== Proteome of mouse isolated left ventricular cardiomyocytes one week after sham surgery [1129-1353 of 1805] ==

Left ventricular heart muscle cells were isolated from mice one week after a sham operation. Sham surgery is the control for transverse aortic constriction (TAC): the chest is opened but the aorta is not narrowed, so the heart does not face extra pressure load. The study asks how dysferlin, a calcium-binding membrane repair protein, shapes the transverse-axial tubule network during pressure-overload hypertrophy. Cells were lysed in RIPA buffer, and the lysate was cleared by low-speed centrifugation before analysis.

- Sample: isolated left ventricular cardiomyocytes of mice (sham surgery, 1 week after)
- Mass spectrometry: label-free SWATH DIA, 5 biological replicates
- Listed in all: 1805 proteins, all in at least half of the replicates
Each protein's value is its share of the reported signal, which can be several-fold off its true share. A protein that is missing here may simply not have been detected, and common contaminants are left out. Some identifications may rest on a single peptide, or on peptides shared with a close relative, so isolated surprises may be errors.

gene	accession	protein	abundance (ppm)
Macf1	E9QA63	Microtubule-actin cross-linking factor 1	34
Prkaca	P05132	cAMP-dependent protein kinase catalytic subunit alpha	34
Ankrd1	Q9CR42	Ankyrin repeat domain-containing protein 1	34
Iba57	Q8CAK1	Iron-sulfur cluster assembly factor IBA57, mitochondrial	34
Mthfd1	Q922D8	C-1-tetrahydrofolate synthase, cytoplasmic	34
Tollip	Q8C5G6	Toll-interacting protein	34
Fus	Q8CFQ9	Fusion, derived from t(1216) malignant liposarcoma (Human) (RNA-binding protein FUS)	34
Nedd8	P29595	Ubiquitin-like protein NEDD8	33
Eif3i	Q9QZD9	Eukaryotic translation initiation factor 3 subunit I	33
Tmem33	A0A0R4J1Z3	Transmembrane protein 33	33
Coa7	Q921H9	Cytochrome c oxidase assembly factor 7	33
Klhl40	A0A0R4J166	Kelch-like protein 40	33
Uso1	Q9Z1Z0	General vesicular transport factor p115	33
Gm7324	A0A2I3BRL8	Predicted gene 7324	33
Cyb5r1	Q9DB73	NADH-cytochrome b5 reductase 1	33
Gatb	Q8BW84	Glutamyl-tRNA(Gln) amidotransferase subunit B, mitochondrial (Glu-AdT subunit B) (EC 6.3.5.-) (Cytochrome oxidase assembly factor PET112 homolog) (PET112-like)	33
Pdlim5	F8WJI6	PDZ and LIM domain protein 5	33
Kyat1	Q8BTY1	Kynurenine--oxoglutarate transaminase 1	33
Lias	Q99M04	Lipoyl synthase, mitochondrial	33
Ipo7	Q9EPL8	Importin-7	33
Ube2l3	A0A338P7E5	Ubiquitin-conjugating enzyme E2 L3	33
Eml1	D3Z4J9	Echinoderm microtubule-associated protein-like 1	33
Pls3	B1AX58	Plastin-3	32
Erlin2	Q8BFZ9	Erlin-2	32
Hsd17b11	Q9EQ06	Estradiol 17-beta-dehydrogenase 11	32
Dync1li1	Q8R1Q8	Cytoplasmic dynein 1 light intermediate chain 1	32
Xirp1	E9QQ93	Xin actin-binding repeat-containing protein 1	32
Eif3m	Q99JX4	Eukaryotic translation initiation factor 3 subunit M	32
Dsg2	O55111	Desmoglein-2	32
Hba-a1	Q91VB8	Alpha globin 1 (Alpha globin 2) (Alpha-globin) (Globin c1) (Hemoglobin alpha, adult chain 1) (Hemoglobin alpha, adult chain 2)	32
H2az2	Q3THW5	Histone H2A.V	32
Hspb8	Q9JK92	Heat shock protein beta-8	32
Naa15	G3X8Y3	N-alpha-acetyltransferase 15, NatA auxiliary subunit (NMDA receptor-regulated gene 1)	32
Pi4ka	A0A140T8I9	Phosphatidylinositol 4-kinase alpha	32
Hspa1a	Q61696	Heat shock 70 kDa protein 1A	32
Psmd5	Q8BJY1	26S proteasome non-ATPase regulatory subunit 5	32
Mrps5	Q99N87	Small ribosomal subunit protein uS5m	32
Fgf1	P61148	Fibroblast growth factor 1	32
Apeh	A0A0R4J107	Acylamino-acid-releasing enzyme	32
Fubp1	Q3UUU2	Far upstream element-binding protein 1	31
Ddah2	Q99LD8	Putative hydrolase DDAH2	31
Ube3a	O08759	Ubiquitin-protein ligase E3A	31
Sacm1l	Q9EP69	Phosphatidylinositol-3-phosphatase SAC1	31
Tmed10	Q9D1D4	Transmembrane emp24 domain-containing protein 10	31
Sh3bgr	F6X737	SH3 domain-binding glutamic acid-rich protein	31
Bckdk	D3Z7R0	[3-methyl-2-oxobutanoate dehydrogenase [lipoamide]] kinase, mitochondrial	31
Lrrc59	Q922Q8	Leucine-rich repeat-containing protein 59	31
Gm49804	A0A3B2W864	Small ribosomal subunit protein eS10	31
Mrpl13	Q9D1P0	Large ribosomal subunit protein uL13m	31
Purb	O35295	Transcriptional regulator protein Pur-beta	31
Apip	Q9WVQ5	Methylthioribulose-1-phosphate dehydratase	31
Abce1	P61222	ATP-binding cassette sub-family E member 1	31
Dguok	Q504N4	Deoxyguanosine kinase, isoform CRA_c (Deoxyguanosine kinase, mitochondrial) (Dguok protein)	31
Dhdh	Q9DBB8	Trans-1,2-dihydrobenzene-1,2-diol dehydrogenase	31
Tmem126b	Q9D1R1	Complex I assembly factor TMEM126B, mitochondrial	31
Hdhd3	Q9CYW4	Haloacid dehalogenase-like hydrolase domain-containing protein 3	30
Mgst1	E9QJW0	Microsomal glutathione S-transferase 1	30
Msrb2	Q78J03	Methionine-R-sulfoxide reductase B2, mitochondrial	30
Rpl21	O09167	Large ribosomal subunit protein eL21	30
Anxa1	P10107	Annexin A1	30
Pdxk	Q8K183	Pyridoxal kinase	30
Adh1	P00329	Alcohol dehydrogenase 1	30
Cisd2	Q9CQB5	CDGSH iron-sulfur domain-containing protein 2	30
Fars2	G3X9Q4	Phenylalanine--tRNA ligase, mitochondrial (Phenylalanine-tRNA synthetase 2 (Mitochondrial), isoform CRA_b)	30
Cdc42bpb	Q7TT50	Serine/threonine-protein kinase MRCK beta	30
Prmt1	A0A171KXD3	Protein arginine N-methyltransferase 1	30
Sirt2	A0A140LHL5	NAD-dependent protein deacetylase (EC 3.5.1.-)	30
Acyp1	E9QJT5	Acylphosphatase (EC 3.6.1.7)	30
Cd151	O35566	CD151 antigen	29
Tnpo1	Q8BFY9	Transportin-1	29
Cacybp	Q9CXW3	Calcyclin-binding protein	29
Dync1li2	A0A1D5RM94	Cytoplasmic dynein 1 light intermediate chain 2	29
Ldhd	Q7TNG8	Probable D-lactate dehydrogenase, mitochondrial	29
Oplah	Q8K010	5-oxoprolinase	29
Efhd2	Q8C845	EF-hand domain-containing protein D2 (Efhd2 protein)	29
Rab5a	Q9CQD1	Ras-related protein Rab-5A	29
Nqo1	Q64669	NAD(P)H dehydrogenase [quinone] 1	29
Aprt	P08030	Adenine phosphoribosyltransferase	29
Mat2a	A0A0U1RNT6	S-adenosylmethionine synthase (EC 2.5.1.6)	29
Yars2	Q8BYL4	Tyrosine--tRNA ligase, mitochondrial	29
Usp28	Q5I043	Ubiquitin carboxyl-terminal hydrolase 28	29
Strn3	B2RQS1	Striatin-3 (Strn3 protein)	29
Gstm7	Q80W21	Glutathione S-transferase Mu 7	29
Ndufb3	Q9CQZ6	NADH dehydrogenase [ubiquinone] 1 beta subcomplex subunit 3	29
Mapk14	B2KF35	Mitogen-activated protein kinase (EC 2.7.11.24)	29
Pdp1	A8Y5Q0	[Pyruvate dehydrogenase [acetyl-transferring]]-phosphatase 1, mitochondrial	28
Ilk	O55222	Scaffold protein ILK	28
Clic1	Q9Z1Q5	Chloride intracellular channel protein 1	28
Tpp1	O89023	Tripeptidyl-peptidase 1	28
Arpc5l	Q9D898	Actin-related protein 2/3 complex subunit 5-like protein	28
Tsfm	Q9CZR8	Elongation factor Ts, mitochondrial	28
Fblim1	Q71FD7	Filamin-binding LIM protein 1	28
Rnpep	E9PYF1	Aminopeptidase B	28
Cstb	Q62426	Cystatin-B	28
Atp6v1b2	P62814	V-type proton ATPase subunit B, brain isoform	28
Mrpl24	Q9CQ06	Large ribosomal subunit protein uL24m	28
Bag2	Q91YN9	BAG family molecular chaperone regulator 2	28
Gmps	Q3THK7	GMP synthase [glutamine-hydrolyzing]	28
Coro1b	Q9WUM3	Coronin-1B	28
Psmd14	O35593	26S proteasome non-ATPase regulatory subunit 14	27
Ptpa	P58389	Serine/threonine-protein phosphatase 2A activator	27
Dnlz	Q9D113	DNL-type zinc finger protein	27
Lrrc47	E9PV22	Leucine-rich repeat-containing protein 47	27
Dusp3	H3BKL8	Dual-specificity protein phosphatase 3	27
Cds2	A2AMQ5	Phosphatidate cytidylyltransferase (EC 2.7.7.41)	27
Rhot2	Q8JZN7	Mitochondrial Rho GTPase 2	27
Cops7a	D3Z440	COP9 signalosome complex subunit 7a	27
Tmem11	E9Q933	Transmembrane protein 11, mitochondrial	27
Mrps21	D3YVZ9	28S ribosomal protein S21, mitochondrial	27
Galk1	Q9R0N0	Galactokinase	27
Lyrm4	Q8K215	LYR motif-containing protein 4	27
Hnrnpul2	Q00PI9	Heterogeneous nuclear ribonucleoprotein U-like protein 2	27
Strap	Q9Z1Z2	Serine-threonine kinase receptor-associated protein	26
Alyref	O08583	THO complex subunit 4	26
Irgm1	J7NUP1	Immunity-related GTPase family M protein 1 (Immunity-related GTPase family, M, isoform CRA_a) (Interferon-gamma-inducible GTPase Ifggd3 protein)	26
Hint3	Q9CPS6	Adenosine 5'-monophosphoramidase HINT3	26
Fah	P35505	Fumarylacetoacetase	26
Pdia4	A0A0R4J0Z1	Protein disulfide-isomerase A4 (EC 5.3.4.1) (Endoplasmic reticulum resident protein 72)	26
Mrps35	Q8BJZ4	Small ribosomal subunit protein mS35	26
Cald1	E9QA15	Caldesmon 1	26
Echdc1	Q9D9V3	Ethylmalonyl-CoA decarboxylase	26
Spag9	Q58A65	C-Jun-amino-terminal kinase-interacting protein 4	26
Set	A2BE93	Protein SET	26
Memo1	A0A3F2YNL8	Protein MEMO1	26
Dhrs7	A0A1Y7VN19	Dehydrogenase/reductase SDR family member 7	26
Lmcd1	Q8VEE1	LIM and cysteine-rich domains protein 1	26
Prdx4	B1AZS9	Peroxiredoxin-4	26
Dcn	P28654	Decorin	26
Gnao1	P18872	Guanine nucleotide-binding protein G(o) subunit alpha	25
Grpel1	Q99LP6	GrpE protein homolog 1, mitochondrial	25
Erap1	Q9EQH2	Endoplasmic reticulum aminopeptidase 1	25
Arf6	P62331	ADP-ribosylation factor 6	25
Atp6v0d1	P51863	V-type proton ATPase subunit d 1	25
Arf5	P84084	ADP-ribosylation factor 5	25
Fxn	O35943	Frataxin, mitochondrial	25
Micos13	Q8R404	MICOS complex subunit MIC13	25
Sarnp	A0A1W2P7G2	SAP domain-containing ribonucleoprotein	25
Fkbp2	P45878	Peptidyl-prolyl cis-trans isomerase FKBP2	25
Bcam	D3YTK7	Basal cell adhesion molecule	25
Palmd	Q3UVT7	Palmdelphin	25
Cryz	A0A0A6YXR4	Quinone oxidoreductase	25
Sf3b3	Q921M3	Splicing factor 3B subunit 3	25
Rhoc	Q62159	Rho-related GTP-binding protein RhoC	25
Snx3	Q78ZM0	Sorting nexin 3, isoform CRA_b (Sorting nexin-3)	24
Kpna6	Q4FJZ2	Importin subunit alpha	24
Entpd2	O55026	Ectonucleoside triphosphate diphosphohydrolase 2	24
Prkacb	P68181	cAMP-dependent protein kinase catalytic subunit beta	24
Metap2	Q3UI33	Methionine aminopeptidase 2 (MAP 2) (MetAP 2) (EC 3.4.11.18) (Initiation factor 2-associated 67 kDa glycoprotein) (Peptidase M) (p67) (p67eIF2)	24
Cav2	Q924U4	Caveolin	24
Sypl1	O09117	Synaptophysin-like protein 1	24
Pura	P42669	Transcriptional activator protein Pur-alpha	24
Serpinb1a	Q9D154	Leukocyte elastase inhibitor A	24
Camk2g	A0A2I3BQP6	Calcium/calmodulin-dependent protein kinase type II subunit gamma	24
Mrpl48	E9QPQ8	39S ribosomal protein L48, mitochondrial	24
Emc3	Q99KI3	ER membrane protein complex subunit 3	24
Huwe1	A2AFQ0	E3 ubiquitin-protein ligase HUWE1	24
Atp5mk	Q78IK2	ATP synthase F(0) complex subunit k, mitochondrial	24
Nae1	E0CZE0	NEDD8-activating enzyme E1 regulatory subunit	24
Coro6	B9EIZ7	Coronin	24
Mrps15	Q9DC71	Small ribosomal subunit protein uS15m	24
Aimp1	Q3UZG4	Aminoacyl tRNA synthase complex-interacting multifunctional protein 1	24
Ppp3cb	G3X8U7	Serine/threonine-protein phosphatase (EC 3.1.3.16)	23
Tefm	Q5SSK3	Transcription elongation factor, mitochondrial	23
Pak2	Q8CIN4	Serine/threonine-protein kinase PAK 2	23
Phpt1	Q9DAK9	14 kDa phosphohistidine phosphatase	23
Sptan1	E9Q447	Spectrin alpha chain, non-erythrocytic 1	23
Btf3	Q64152	Transcription factor BTF3	23
Echdc2	Q3TLP5	Enoyl-CoA hydratase domain-containing protein 2, mitochondrial	23
Eif4h	Q9WUK2	Eukaryotic translation initiation factor 4H	23
Camk1	Q91YS8	Calcium/calmodulin-dependent protein kinase type 1	23
Aamdc	D3Z442	Mth938 domain-containing protein	23
Slc25a51	G3UYJ3	Solute carrier family 25 member 51	23
Ftl1	Q9CPX4	Ferritin	23
Eif3k	Q9DBZ5	Eukaryotic translation initiation factor 3 subunit K	23
Ecsit	J3KMM6	Evolutionarily conserved-signaling intermediate in Toll pathway, mitochondrial	23
Ap2s1	A0A0U1RPS0	AP-2 complex subunit sigma	23
Uba3	Q3TL72	NEDD8-activating enzyme E1 catalytic subunit	22
Mb	A0A2R8VK58	Myoglobin	22
Bgn	P28653	Biglycan	22
Psmb4	P99026	Proteasome subunit beta type-4	22
Trim55	G3X8Y1	Tripartite motif-containing 55	22
Eif3f	Q9DCH4	Eukaryotic translation initiation factor 3 subunit F	22
Farsa	E9PWY9	Phenylalanine--tRNA ligase alpha subunit	22
Xirp2	Q4U4S6	Xin actin-binding repeat-containing protein 2	22
Comt	O88587	Catechol O-methyltransferase	22
Eif4g2	G3XA17	Eukaryotic translation initiation factor 4 gamma 2 (Eukaryotic translation initiation factor 4, gamma 2, isoform CRA_e)	22
Anp32b	Q9EST5	Acidic leucine-rich nuclear phosphoprotein 32 family member B	22
Dcakd	Q8BHC4	Dephospho-CoA kinase domain-containing protein	21
Rps27l	D6RH49	40S ribosomal protein S27	21
Stat5a	B2C3G8	Signal transducer and activator of transcription	21
Copb1	Q9JIF7	Coatomer subunit beta	21
Ctbp1	A0A0J9YU62	C-terminal-binding protein 1	21
Arpc1a	Q9R0Q6	Actin-related protein 2/3 complex subunit 1A	21
F13a1	Q8BH61	Coagulation factor XIII A chain	21
Mrps17	D3Z198	28S ribosomal protein S17, mitochondrial	21
Inpp5a	Q7TNC9	Inositol polyphosphate-5-phosphatase A	21
Txnrd2	A0A0U1RQA4	Thioredoxin reductase 2, mitochondrial	21
Dcps	Q9DAR7	m7GpppX diphosphatase	21
Gsn	A0A0J9YUQ8	Gelsolin	21
Hnrnpf	Q9Z2X1	Heterogeneous nuclear ribonucleoprotein F	21
Gm8994	E9PV04	Predicted gene 8994	20
RTRAF	Q9CQE8	RNA transcription, translation and transport factor protein	20
Atp2b1	G5E829	Plasma membrane calcium-transporting ATPase 1	20
Tmem177	Q8BPE4	Transmembrane protein 177	20
Msrb3	A0A0R4J139	Peptide-methionine (R)-S-oxide reductase (EC 1.8.4.12)	20
Rraga	Q80X95	Ras-related GTP-binding protein A	20
Glul	P15105	Glutamine synthetase	20
Grb2	B1AT92	Growth factor receptor-bound protein 2	20
Emc7	Q9EP72	Endoplasmic reticulum membrane protein complex subunit 7	20
Prune1	Q8BIW1	Exopolyphosphatase PRUNE1	20
Pdlim7	Q3TJD7	PDZ and LIM domain protein 7	20
Oxa1l	Q8BGA9	Mitochondrial inner membrane protein OXA1L	20
Emc2	Q9CRD2	ER membrane protein complex subunit 2	20
Pfn2	D3YWS3	Profilin	20
H2-D1	P01899	H-2 class I histocompatibility antigen, D-B alpha chain	20
Clpb	Q8CCN6	Caseinolytic peptidase B protein homolog	20
Epb41l2	Q80UE5	Band 4.1-like protein 2 (Epb4.1l2 protein) (Erythrocyte protein band 4.1-like 2, isoform CRA_c) (Protein 4.1G)	20
Eif5	Q8BVV6	Eukaryotic translation initiation factor 5	20
Cpq	A0A2I3BS14	Carboxypeptidase Q	19
Hrc	G5E8J6	Histidine rich calcium binding protein, isoform CRA_a (Histidine-rich calcium-binding protein)	19
Cdk5	A0A0G2JDL3	Cyclin-dependent-like kinase 5	19
Prodh	A0A0R4J1T9	Proline dehydrogenase (EC 1.5.5.2)	19
Prkaa2	Q8BRK8	5'-AMP-activated protein kinase catalytic subunit alpha-2	19
Ddx6	P54823	Probable ATP-dependent RNA helicase DDX6	19
Thop1	A0A0R4IZY0	Thimet oligopeptidase (Thimet oligopeptidase 1)	19